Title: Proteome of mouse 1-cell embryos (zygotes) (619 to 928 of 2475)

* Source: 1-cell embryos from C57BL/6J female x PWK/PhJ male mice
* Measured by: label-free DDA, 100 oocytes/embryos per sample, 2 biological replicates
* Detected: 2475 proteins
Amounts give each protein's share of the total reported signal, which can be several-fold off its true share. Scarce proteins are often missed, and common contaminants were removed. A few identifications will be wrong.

* Microtubule-associated protein RP/EB family member 1 (Mapre1) [Q61166] | 120 ppm
* ATP synthase peripheral stalk subunit OSCP, mitochondrial (Atp5po) [Q9DB20] | 120 ppm
* Protein TCL1B3 (Tcl1b3) [P56842] | 120 ppm
* Mitochondrial proton/calcium exchanger protein (Letm1) [Q9Z2I0] | 120 ppm
* E3 ubiquitin-protein ligase HUWE1 (Huwe1) [Q7TMY8] | 120 ppm
* Histidine--tRNA ligase, cytoplasmic (Hars1) [Q61035] | 120 ppm
* Large ribosomal subunit protein uL30 (Rpl7) [P14148] | 120 ppm
* Probable RNA polymerase II nuclear localization protein SLC7A6OS (Slc7a6os) [Q7TPE5] | 120 ppm
* Vesicular integral-membrane protein VIP36 (Lman2) [Q9DBH5] | 120 ppm
* V-type proton ATPase subunit G 1 (Atp6v1g1) [Q9CR51] | 120 ppm
* Chloride intracellular channel protein 4 (Clic4) [Q9QYB1] | 120 ppm
* Heat shock-related 70 kDa protein 2 (Hspa2) [P17156] | 120 ppm
* Aminoacyl tRNA synthase complex-interacting multifunctional protein 1 (Aimp1) [P31230] | 120 ppm
* Kinesin-like protein KIF23 (Kif23) [E9Q5G3] | 120 ppm
* Proteasome subunit beta type-1 (Psmb1) [O09061] | 110 ppm
* 3-ketoacyl-CoA thiolase A, peroxisomal (Acaa1a) [Q921H8] | 110 ppm
* Small ribosomal subunit protein eS17 (Rps17) [P63276] | 110 ppm
* Alanine--tRNA ligase, cytoplasmic (Aars1) [Q8BGQ7] | 110 ppm
* Serine/threonine-protein kinase/endoribonuclease IRE1 (Ern1) [Q9EQY0] | 110 ppm
* Ras-related GTP-binding protein C (Rragc) [Q99K70] | 110 ppm
* Outer mitochondrial transmembrane helix translocase (Atad1) [Q9D5T0] | 110 ppm
* Small ribosomal subunit protein eS4 (Rps4x) [P62702] | 110 ppm
* Poly(U)-binding-splicing factor PUF60 (Puf60) [Q3UEB3] | 110 ppm
* Mitogen-activated protein kinase 1 (Mapk1) [P63085] | 110 ppm
* V-type proton ATPase subunit F (Atp6v1f) [Q9D1K2] | 110 ppm
* Coiled-coil-helix-coiled-coil-helix domain-containing protein 2 (Chchd2) [Q9D1L0] | 110 ppm
* Cysteine--tRNA ligase, cytoplasmic (Cars1) [Q9ER72] | 110 ppm
* S-methyl-5'-thioadenosine phosphorylase (Mtap) [Q9CQ65] | 110 ppm
* SH3 domain-binding glutamic acid-rich-like protein 3 (Sh3bgrl3) [Q91VW3] | 110 ppm
* Leucine-rich repeat-containing protein 40 (Lrrc40) [Q9CRC8] | 110 ppm
* Protein transport protein Sec31A (Sec31a) [Q3UPL0] | 110 ppm
* Small ribosomal subunit protein uS11 (Rps14) [P62264] | 110 ppm
* Cytochrome c oxidase subunit 6B1 (Cox6b1) [P56391] | 110 ppm
* Cysteine dioxygenase type 1 (Cdo1) [P60334] | 110 ppm
* Electron transfer flavoprotein subunit beta (Etfb) [Q9DCW4] | 110 ppm
* Protein FAM151A (Fam151a) [Q8QZW3] | 110 ppm
* Filamin-A (Flna) [Q8BTM8] | 110 ppm
* Methionine adenosyltransferase 2 subunit beta (Mat2b) [Q99LB6] | 110 ppm
* Serine/threonine-protein kinase PAK 1 (Pak1) [O88643] | 110 ppm
* D-dopachrome decarboxylase (Ddt) [O35215] | 110 ppm
* AH receptor-interacting protein (Aip) [O08915] | 110 ppm
* Asparagine--tRNA ligase, cytoplasmic (Nars1) [Q8BP47] | 110 ppm
* Ras GTPase-activating-like protein IQGAP1 (Iqgap1) [Q9JKF1] | 110 ppm
* Translin (Tsn) [Q62348] | 110 ppm
* Vacuolar protein sorting-associated protein VTA1 homolog (Vta1) [Q9CR26] | 110 ppm
* Reticulocalbin-2 (Rcn2) [Q8BP92] | 110 ppm
* Large ribosomal subunit protein uL14 (Rpl23) [P62830] | 110 ppm
* Microtubule-associated tumor suppressor 1 homolog (Mtus1) [Q5HZI1] | 110 ppm
* Glutathione reductase, mitochondrial (Gsr) [P47791] | 110 ppm
* Ribonucleoside-diphosphate reductase subunit M2 B (Rrm2b) [Q6PEE3] | 110 ppm
* Small ribosomal subunit protein eS25 (Rps25) [P62852] | 110 ppm
* NADH-ubiquinone oxidoreductase 75 kDa subunit, mitochondrial (Ndufs1) [Q91VD9] | 110 ppm
* Delta-1-pyrroline-5-carboxylate dehydrogenase, mitochondrial (Aldh4a1) [Q8CHT0] | 110 ppm
* Protein TCL1B1 (Tcl1b1) [P56840] | 110 ppm
* Protein NipSnap homolog 1 (Nipsnap1) [O55125] | 100 ppm
* Ret finger protein-like 4A (Rfpl4a) [Q8VH31] | 100 ppm
* Eukaryotic translation initiation factor 3 subunit L (Eif3l) [Q8QZY1] | 100 ppm
* Mitochondrial disaggregase (Clpb) [Q60649] | 100 ppm
* Nardilysin (Nrdc) [Q8BHG1] | 100 ppm
* Cytosolic purine 5'-nucleotidase (Nt5c2) [Q3V1L4] | 100 ppm
* Structural maintenance of chromosomes protein 1A (Smc1a) [Q9CU62] | 100 ppm
* cAMP-regulated phosphoprotein 19 (Arpp19) [P56212] | 100 ppm
* Adenylosuccinate lyase (Adsl) [P54822] | 100 ppm
* UBX domain-containing protein 4 (Ubxn4) [Q8VCH8] | 100 ppm
* Proteasome subunit beta type-4 (Psmb4) [P99026] | 100 ppm
* Glycogen [starch] synthase, muscle (Gys1) [Q9Z1E4] | 100 ppm
* Ubiquitin carboxyl-terminal hydrolase 19 (Usp19) [Q3UJD6] | 100 ppm
* Coatomer subunit zeta-1 (Copz1) [P61924] | 100 ppm
* NAD kinase 2, mitochondrial (Nadk2) [Q8C5H8] | 100 ppm
* Mitotic spindle assembly checkpoint protein MAD2A (Mad2l1) [Q9Z1B5] | 100 ppm
* Solute carrier family 12 member 9 (Slc12a9) [Q99MR3] | 100 ppm
* Ragulator complex protein LAMTOR2 (Lamtor2) [Q9JHS3] | 100 ppm
* Fibronectin type III and SPRY domain-containing protein 1 (Fsd1) [Q7TPM6] | 100 ppm
* Cytoplasmic dynein 1 intermediate chain 2 (Dync1i2) [O88487] | 100 ppm
* ATP-binding cassette sub-family F member 3 (Abcf3) [Q8K268] | 100 ppm
* Isovaleryl-CoA dehydrogenase, mitochondrial (Ivd) [Q9JHI5] | 100 ppm
* Large ribosomal subunit protein uL15 (Rpl27a) [P14115] | 100 ppm
* Heterogeneous nuclear ribonucleoprotein H (Hnrnph1) [O35737] | 100 ppm
* ATP synthase peripheral stalk subunit F6, mitochondrial (Atp5pf) [P97450] | 100 ppm
* Actin-related protein 2/3 complex subunit 2 (Arpc2) [Q9CVB6] | 100 ppm
* Cell division control protein 42 homolog (Cdc42) [P60766] | 100 ppm
* Glutathione S-transferase LANCL1 (Lancl1) [O89112] | 100 ppm
* Large ribosomal subunit protein uL22 (Rpl17) [Q9CPR4] | 100 ppm
* Developmental pluripotency-associated protein 3 (Dppa3) [Q8QZY3] | 100 ppm
* Catenin beta-1 (Ctnnb1) [Q02248] | 100 ppm
* Coatomer subunit epsilon (Cope) [O89079] | 99 ppm
* Proteasome subunit alpha type-2 (Psma2) [P49722] | 99 ppm
* Puromycin-sensitive aminopeptidase (Npepps) [Q11011] | 99 ppm
* Acyl-CoA-binding protein (Dbi) [P31786] | 98 ppm
* Ragulator complex protein LAMTOR5 (Lamtor5) [Q9D1L9] | 98 ppm
* Alpha-actinin-1 (Actn1) [Q7TPR4] | 98 ppm
* Amino acid transporter heavy chain SLC3A2 (Slc3a2) [P10852] | 98 ppm
* Large ribosomal subunit protein eL18 (Rpl18) [P35980] | 98 ppm
* Carboxypeptidase A1 (Cpa1) [Q7TPZ8] | 97 ppm
* Glycerol-3-phosphate phosphatase (Pgp) [Q8CHP8] | 97 ppm
* Heterogeneous nuclear ribonucleoprotein Q (Syncrip) [Q7TMK9] | 96 ppm
* Small ribosomal subunit protein uS10 (Rps20) [P60867] | 96 ppm
* Protein transport protein Sec61 subunit beta (Sec61b) [Q9CQS8] | 95 ppm
* Large ribosomal subunit protein uL3 (Rpl3) [P27659] | 95 ppm
* Barrier-to-autointegration factor (Banf1) [O54962] | 95 ppm
* Peptide-N(4)-(N-acetyl-beta-glucosaminyl)asparagine amidase (Ngly1) [Q9JI78] | 95 ppm
* Phosphatidylinositol-3-phosphatase SAC1 (Sacm1l) [Q9EP69] | 95 ppm
* Pyridoxal-dependent decarboxylase domain-containing protein 1 (Pdxdc1) [Q99K01] | 94 ppm
* N-alpha-acetyltransferase 30 (Naa30) [Q8CES0] | 94 ppm
* Protein phosphatase 1 regulatory subunit 7 (Ppp1r7) [Q3UM45] | 94 ppm
* ATP synthase F(1) complex subunit gamma, mitochondrial (Atp5f1c) [Q91VR2] | 94 ppm
* Eukaryotic translation initiation factor 4 gamma 1 (Eif4g1) [Q6NZJ6] | 94 ppm
* 14 kDa phosphohistidine phosphatase (Phpt1) [Q9DAK9] | 94 ppm
* Serine/threonine-protein phosphatase PP1-alpha catalytic subunit (Ppp1ca) [P62137] | 94 ppm
* Small ubiquitin-related modifier 3 (Sumo3) [Q9Z172] | 93 ppm
* Ubiquitin carboxyl-terminal hydrolase 14 (Usp14) [Q9JMA1] | 93 ppm
* Proteasome subunit alpha type-3 (Psma3) [O70435] | 93 ppm
* Ski oncogene (Ski) [Q60698] | 93 ppm
* Presenilin-associated rhomboid-like protein, mitochondrial (Parl) [Q5XJY4] | 93 ppm
* Oocyte-secreted protein 1 (Oosp1) [Q925U0] | 93 ppm
* Vesicle-associated membrane protein-associated protein B (Vapb) [Q9QY76] | 93 ppm
* DCN1-like protein 1 (Dcun1d1) [Q9QZ73] | 92 ppm
* Plexin-B2 (Plxnb2) [B2RXS4] | 92 ppm
* Eukaryotic translation initiation factor 6 (Eif6) [O55135] | 92 ppm
* Catenin alpha-1 (Ctnna1) [P26231] | 92 ppm
* Small ribosomal subunit protein eS6 (Rps6) [P62754] | 92 ppm
* Armadillo repeat-containing protein 10 (Armc10) [Q9D0L7] | 92 ppm
* Trifunctional enzyme subunit beta, mitochondrial (Hadhb) [Q99JY0] | 92 ppm
* Ras-related protein Rab-4A (Rab4a) [P56371] | 91 ppm
* Oxysterol-binding protein-related protein 8 (Osbpl8) [B9EJ86] | 91 ppm
* Cytochrome c, somatic (Cycs) [P62897] | 91 ppm
* Cathepsin D (Ctsd) [P18242] | 91 ppm
* Succinate-semialdehyde dehydrogenase, mitochondrial (Aldh5a1) [Q8BWF0] | 91 ppm
* Tyrosine-protein phosphatase non-receptor type 11 (Ptpn11) [P35235] | 90 ppm
* Acyl-protein thioesterase 1 (Lypla1) [P97823] | 90 ppm
* BolA-like protein 2 (Bola2) [Q8BGS2] | 90 ppm
* Eukaryotic translation initiation factor 1A, X-chromosomal (Eif1ax) [Q8BMJ3] | 90 ppm
* Thioredoxin-dependent peroxide reductase, mitochondrial (Prdx3) [P20108] | 90 ppm
* Heme oxygenase 2 (Hmox2) [O70252] | 89 ppm
* Calcium/calmodulin-dependent protein kinase type II subunit gamma (Camk2g) [Q923T9] | 89 ppm
* Cytosolic iron-sulfur assembly component 2B (Ciao2b) [Q9D187] | 88 ppm
* ATP-dependent 6-phosphofructokinase, liver type (Pfkl) [P12382] | 88 ppm
* Large ribosomal subunit protein uL5 (Rpl11) [Q9CXW4] | 87 ppm
* Serine/threonine-protein phosphatase 5 (Ppp5c) [Q60676] | 87 ppm
* 2-iminobutanoate/2-iminopropanoate deaminase (Rida) [P52760] | 86 ppm
* Phosphatidylinositol 3-kinase regulatory subunit alpha (Pik3r1) [P26450] | 86 ppm
* 26S proteasome regulatory subunit 6B (Psmc4) [P54775] | 86 ppm
* WD repeat-containing protein 5 (Wdr5) [P61965] | 86 ppm
* U5 small nuclear ribonucleoprotein 200 kDa helicase (Snrnp200) [Q6P4T2] | 86 ppm
* Dual specificity mitogen-activated protein kinase kinase 4 (Map2k4) [P47809] | 85 ppm
* Proteasome subunit beta type-3 (Psmb3) [Q9R1P1] | 85 ppm
* Eukaryotic translation initiation factor 3 subunit J-A (Eif3j1/Eif3j2) [Q3UGC7] | 85 ppm
* Proteasome subunit alpha type-4 (Psma4) [Q9R1P0] | 85 ppm
* Eukaryotic translation initiation factor 4H (Eif4h) [Q9WUK2] | 85 ppm
* Actin-related protein 2/3 complex subunit 1B (Arpc1b) [Q9WV32] | 84 ppm
* Mitochondrial ornithine transporter 1 (Slc25a15) [Q9WVD5] | 84 ppm
* Calcium uptake protein 2, mitochondrial (Micu2) [Q8CD10] | 84 ppm
* Tryptophan--tRNA ligase, cytoplasmic (Wars1) [P32921] | 84 ppm
* Protoporphyrinogen oxidase (Ppox) [P51175] | 84 ppm
* SUMO-conjugating enzyme UBC9 (Ube2i) [P63280] | 84 ppm
* Mesencephalic astrocyte-derived neurotrophic factor (Manf) [Q9CXI5] | 84 ppm
* Protein SEC13 homolog (Sec13) [Q9D1M0] | 84 ppm
* Heat shock 70 kDa protein 1A (Hspa1a/Hspa1b) [Q61696] | 84 ppm
* UMP-CMP kinase (Cmpk1) [Q9DBP5] | 83 ppm
* Proteasome subunit beta type-6 (Psmb6) [Q60692] | 83 ppm
* Isocitrate dehydrogenase [NAD] subunit gamma 1, mitochondrial (Idh3g) [P70404] | 83 ppm
* Eukaryotic translation initiation factor 1 (Eif1) [P48024] | 83 ppm
* Tubulin--tyrosine ligase-like protein 12 (Ttll12) [Q3UDE2] | 83 ppm
* Large ribosomal subunit protein uL1 (Rpl10a) [P53026] | 82 ppm
* Prosaposin (Psap) [Q61207] | 82 ppm
* Unconventional myosin-VI (Myo6) [Q64331] | 81 ppm
* Solute carrier family 25 member 3 (Slc25a3) [Q8VEM8] | 81 ppm
* Sepiapterin reductase (Spr) [Q64105] | 81 ppm
* ADP-ribosylation factor-like protein 3 (Arl3) [Q9WUL7] | 81 ppm
* Heat shock protein 75 kDa, mitochondrial (Trap1) [Q9CQN1] | 81 ppm
* Aminoacyl tRNA synthase complex-interacting multifunctional protein 2 (Aimp2) [Q8R010] | 81 ppm
* Thioredoxin domain-containing protein 17 (Txndc17) [Q9CQM5] | 80 ppm
* Isoamyl acetate-hydrolyzing esterase 1 homolog (Iah1) [Q9DB29] | 80 ppm
* Proteasome subunit beta type-5 (Psmb5) [O55234] | 80 ppm
* Vesicle-associated membrane protein 3 (Vamp3/Vamp2) [P63024] | 80 ppm
* SH3 domain-containing kinase-binding protein 1 (Sh3kbp1) [Q8R550] | 80 ppm
* Protein LSM14 homolog A (Lsm14a) [Q8K2F8] | 80 ppm
* FACT complex subunit SPT16 (Supt16h) [Q920B9] | 79 ppm
* Pyruvate dehydrogenase E1 component subunit alpha, somatic form, mitochondrial (Pdha1) [P35486] | 79 ppm
* S-formylglutathione hydrolase (Esd) [Q9R0P3] | 79 ppm
* Peroxiredoxin-6 (Prdx6) [O08709] | 79 ppm
* Microtubule-associated protein 1B (Map1b) [P14873] | 79 ppm
* Sorting nexin-12 (Snx12) [O70493] | 78 ppm
* Small ribosomal subunit protein eS28 (Rps28) [P62858] | 78 ppm
* Glutamine--fructose-6-phosphate aminotransferase [isomerizing] 1 (Gfpt1) [P47856] | 78 ppm
* Protein TCL1B2 (Tcl1b2) [P56841] | 78 ppm
* Leucine--tRNA ligase, cytoplasmic (Lars1) [Q8BMJ2] | 77 ppm
* ADP-dependent glucokinase (Adpgk) [Q8VDL4] | 77 ppm
* CXXC motif containing zinc binding protein (Czib) [Q8BHG2] | 77 ppm
* Small ribosomal subunit protein eS7 (Rps7) [P62082] | 76 ppm
* Glutaredoxin-related protein 5, mitochondrial (Glrx5) [Q80Y14] | 76 ppm
* Cytoplasmic dynein 1 light intermediate chain 1 (Dync1li1) [Q8R1Q8] | 76 ppm
* Large ribosomal subunit protein P1 (Rplp1) [P47955] | 76 ppm
* Eukaryotic translation initiation factor 3 subunit C (Eif3c) [Q8R1B4] | 76 ppm
* Tubulin-specific chaperone D (Tbcd) [Q8BYA0] | 76 ppm
* Dynein light chain roadblock-type 1 (Dynlrb1) [P62627] | 76 ppm
* Protein OS-9 (Os9) [Q8K2C7] | 76 ppm
* Mitochondrial fission 1 protein (Fis1) [Q9CQ92] | 75 ppm
* FACT complex subunit SSRP1 (Ssrp1) [Q08943] | 75 ppm
* Superoxide dismutase [Mn], mitochondrial (Sod2) [P09671] | 75 ppm
* Phosphatidylserine decarboxylase proenzyme, mitochondrial (Pisd) [Q8BSF4] | 75 ppm
* Protein canopy homolog 4 (Cnpy4) [Q8BQ47] | 75 ppm
* Pre-mRNA 3'-end-processing factor FIP1 (Fip1l1) [Q9D824] | 75 ppm
* Coiled-coil domain-containing protein 117 (Ccdc117) [Q6PB51] | 75 ppm
* A-kinase anchor protein 1, mitochondrial (Akap1) [O08715] | 74 ppm
* Large ribosomal subunit protein eL22 (Rpl22) [P67984] | 74 ppm
* Talin-2 (Tln2) [Q71LX4] | 74 ppm
* Bridging integrator 2 (Bin2) [D3Z6Q9] | 74 ppm
* Signal recognition particle receptor subunit beta (Srprb) [P47758] | 74 ppm
* Protein mono-ADP-ribosyltransferase PARP12 (Parp12) [Q8BZ20] | 73 ppm
* Phospholipase D1 (Pld1) [Q9Z280] | 73 ppm
* Carbonyl reductase [NADPH] 1 (Cbr1) [P48758] | 73 ppm
* Cingulin (Cgn) [P59242] | 73 ppm
* Large ribosomal subunit protein uL6 (Rpl9) [P51410] | 72 ppm
* SERPINE1 mRNA-binding protein 1 (Serbp1) [Q9CY58] | 72 ppm
* Protein transport protein Sec23A (Sec23a) [Q01405] | 72 ppm
* DNA replication licensing factor MCM6 (Mcm6) [P97311] | 72 ppm
* Histone H2A.J (H2aj/H2ac12/H2ac15/…) [Q8R1M2] | 72 ppm
* Probable D-lactate dehydrogenase, mitochondrial (Ldhd) [Q7TNG8] | 72 ppm
* Persulfide dioxygenase ETHE1, mitochondrial (Ethe1) [Q9DCM0] | 71 ppm
* Thioredoxin, mitochondrial (Txn2) [P97493] | 71 ppm
* Anoctamin-10 (Ano10) [Q8BH79] | 71 ppm
* Protein ZNRD2 (Znrd2) [P56873] | 71 ppm
* Peptidyl-prolyl cis-trans isomerase D (Ppid) [Q9CR16] | 71 ppm
* NADH dehydrogenase [ubiquinone] iron-sulfur protein 3, mitochondrial (Ndufs3) [Q9DCT2] | 71 ppm
* Glutathione peroxidase 1 (Gpx1) [P11352] | 71 ppm
* V-type proton ATPase subunit H (Atp6v1h) [Q8BVE3] | 71 ppm
* Phosphatidylinositol 4,5-bisphosphate 3-kinase catalytic subunit delta isoform (Pik3cd) [O35904] | 71 ppm
* Nuclear protein localization protein 4 homolog (Nploc4) [P60670] | 70 ppm
* N-alpha-acetyltransferase 35, NatC auxiliary subunit (Naa35) [Q6PHQ8] | 70 ppm
* Heterogeneous nuclear ribonucleoprotein D0 (Hnrnpd) [Q60668] | 70 ppm
* Centromere-associated protein E (Cenpe) [Q6RT24] | 70 ppm
* Serine/threonine-protein kinase DCLK2 (Dclk2) [Q6PGN3] | 70 ppm
* Far upstream element-binding protein 1 (Fubp1) [Q91WJ8] | 70 ppm
* Dolichyl-diphosphooligosaccharide--protein glycosyltransferase 48 kDa subunit (Ddost) [O54734] | 70 ppm
* Syntaxin-17 (Stx17) [Q9D0I4] | 70 ppm
* TAR DNA-binding protein 43 (Tardbp) [Q921F2] | 70 ppm
* Bifunctional phosphoribosylaminoimidazole carboxylase/phosphoribosylaminoimidazole succinocarboxamide synthetase (Paics) [Q9DCL9] | 70 ppm
* Histone H2B type 1-P (Hist1h2bp/H2bc12/H2bc4/…) [Q8CGP2] | 70 ppm
* Actin-related protein 2/3 complex subunit 4 (Arpc4) [P59999] | 69 ppm
* Astacin-like metalloendopeptidase (Astl) [Q6HA09] | 69 ppm
* Fructose-1,6-bisphosphatase isozyme 2 (Fbp2) [P70695] | 69 ppm
* Proteasome activator complex subunit 3 (Psme3) [P61290] | 69 ppm
* Cytosolic acyl coenzyme A thioester hydrolase (Acot7) [Q91V12] | 69 ppm
* Methionine aminopeptidase 2 (Metap2) [O08663] | 69 ppm
* DnaJ homolog subfamily C member 9 (Dnajc9) [Q91WN1] | 69 ppm
* Male-enhanced antigen 1 (Mea1) [Q64327] | 68 ppm
* Vacuolar ATPase assembly protein VMA12 (Vma12) [Q5SYH2] | 68 ppm
* Extended synaptotagmin-1 (Esyt1) [Q3U7R1] | 68 ppm
* Cysteine-rich protein 2 (Crip2) [Q9DCT8] | 68 ppm
* E3 ubiquitin-protein ligase HECTD1 (Hectd1) [Q69ZR2] | 67 ppm
* LanC-like protein 2 (Lancl2) [Q9JJK2] | 67 ppm
* ATP-dependent RNA helicase DDX4 (Ddx4) [Q61496] | 67 ppm
* Inosine-5'-monophosphate dehydrogenase 2 (Impdh2) [P24547] | 66 ppm
* dCTP pyrophosphatase 1 (Dctpp1) [Q9QY93] | 66 ppm
* Protein sprouty homolog 4 (Spry4) [Q9WTP2] | 66 ppm
* Casein kinase II subunit alpha (Csnk2a1) [Q60737] | 66 ppm
* Putative peptidyl-tRNA hydrolase PTRHD1 (Ptrhd1) [D3Z4S3] | 66 ppm
* TRAF-type zinc finger domain-containing protein 1 (Trafd1) [Q3UDK1] | 66 ppm
* PDZ and LIM domain protein 1 (Pdlim1) [O70400] | 66 ppm
* GDP-L-fucose synthase (Gfus) [P23591] | 66 ppm
* Protein ERGIC-53 (Lman1) [Q9D0F3] | 66 ppm
* Bifunctional purine biosynthesis protein ATIC (Atic) [Q9CWJ9] | 66 ppm
* NADPH--cytochrome P450 reductase (Por) [P37040] | 66 ppm
* KH homology domain-containing protein 1C (Khdc1c) [Q4KL78] | 65 ppm
* Small ribosomal subunit protein uS13 (Rps18) [P62270] | 65 ppm
* Succinate--CoA ligase [ADP-forming] subunit beta, mitochondrial (Sucla2) [Q9Z2I9] | 65 ppm
* Protein phosphatase methylesterase 1 (Ppme1) [Q8BVQ5] | 65 ppm
* Protein FAM177A1 (Fam177a1) [Q8BR63] | 65 ppm
* Isoleucine--tRNA ligase, mitochondrial (Iars2) [Q8BIJ6] | 65 ppm
* M-phase phosphoprotein 6 (Mphosph6) [Q9D1Q1] | 65 ppm
* Proliferation-associated protein 2G4 (Pa2g4) [P50580] | 64 ppm
* Phosphatidylinositol transfer protein alpha isoform (Pitpna) [P53810] | 64 ppm
* Serine/arginine repetitive matrix protein 2 (Srrm2) [Q8BTI8] | 64 ppm
* Probable inactive 1-aminocyclopropane-1-carboxylate synthase-like protein 2 (Accsl) [Q3UX83] | 64 ppm
* Eukaryotic translation initiation factor 3 subunit A (Eif3a) [P23116] | 64 ppm
* ATP-dependent RNA helicase SUPV3L1, mitochondrial (Supv3l1) [Q80YD1] | 64 ppm
* Dynactin subunit 1 (Dctn1) [O08788] | 64 ppm
* Charged multivesicular body protein 4b (Chmp4b) [Q9D8B3] | 64 ppm
* Eukaryotic translation initiation factor 3 subunit M (Eif3m) [Q99JX4] | 64 ppm
* Serine/threonine-protein phosphatase PGAM5, mitochondrial (Pgam5) [Q8BX10] | 63 ppm
* Small ribosomal subunit protein eS10 (Rps10) [P63325] | 63 ppm
* Starch-binding domain-containing protein 1 (Stbd1) [Q8C7E7] | 63 ppm
* DnaJ homolog subfamily B member 6 (Dnajb6) [O54946] | 63 ppm
* BAR/IMD domain-containing adapter protein 2-like 1 (Baiap2l1) [Q9DBJ3] | 63 ppm
* Importin subunit alpha-7 (Kpna6) [O35345] | 62 ppm
* Tetratricopeptide repeat protein 9C (Ttc9c) [Q810A3] | 62 ppm
* Mitochondrial Rho GTPase 2 (Rhot2) [Q8JZN7] | 62 ppm
* 26S proteasome non-ATPase regulatory subunit 13 (Psmd13) [Q9WVJ2] | 62 ppm
* Eukaryotic translation initiation factor 4 gamma 2 (Eif4g2) [Q62448] | 62 ppm
* Cysteine desulfurase (Nfs1) [Q9Z1J3] | 62 ppm
* Biorientation of chromosomes in cell division protein 1 (Bod1) [Q5SQY2] | 62 ppm
* Tax1-binding protein 1 homolog (Tax1bp1) [Q3UKC1] | 62 ppm
* Dual specificity mitogen-activated protein kinase kinase 1 (Map2k1) [P31938] | 62 ppm
* Osteoclast-stimulating factor 1 (Ostf1) [Q62422] | 62 ppm
* Rho GTPase-activating protein 12 (Arhgap12) [Q8C0D4] | 61 ppm
* Zona pellucida sperm-binding protein 3 (Zp3) [P10761] | 61 ppm
* Cytochrome c oxidase copper chaperone (Cox17) [P56394] | 61 ppm
* Oxysterol-binding protein 1 (Osbp) [Q3B7Z2] | 61 ppm
* Atlastin-2 (Atl2) [Q6PA06] | 61 ppm
* Aldose reductase-related protein 2 (Akr1b8) [P45377] | 60 ppm
* Protein-L-isoaspartate(D-aspartate) O-methyltransferase (Pcmt1) [P23506] | 60 ppm
* Guanine nucleotide-binding protein G(I)/G(S)/G(O) subunit gamma-12 (Gng12) [Q9DAS9] | 60 ppm
* Proteasome subunit beta type-2 (Psmb2) [Q9R1P3] | 60 ppm
* Eukaryotic peptide chain release factor subunit 1 (Etf1) [Q8BWY3] | 60 ppm
* Folylpolyglutamate synthase, mitochondrial (Fpgs) [P48760] | 60 ppm
* CD9 antigen (Cd9) [P40240] | 60 ppm
* Vacuolar ATPase assembly integral membrane protein Vma21 (Vma21) [Q78T54] | 60 ppm
* Glia maturation factor beta (Gmfb) [Q9CQI3] | 60 ppm
* Tubulin-folding cofactor B (Tbcb) [Q9D1E6] | 60 ppm